== I79_016110 – Large ribosomal subunit protein eL28, Cricetulus griseus ==

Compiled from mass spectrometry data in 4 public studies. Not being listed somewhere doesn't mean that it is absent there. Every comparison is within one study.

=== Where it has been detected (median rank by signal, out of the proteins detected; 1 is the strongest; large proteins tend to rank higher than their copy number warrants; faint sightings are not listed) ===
• CHO-K1GS cells | no. 970 of 4700 (1 study)
• CHO-K1 cells | no. 2000 of 4400 (3 studies, 530 to 2400)

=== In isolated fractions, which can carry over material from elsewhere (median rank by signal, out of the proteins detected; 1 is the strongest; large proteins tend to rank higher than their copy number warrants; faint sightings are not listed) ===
• CHO cells, subcellular fractions pooled | no. 570 of 4600 (1 study)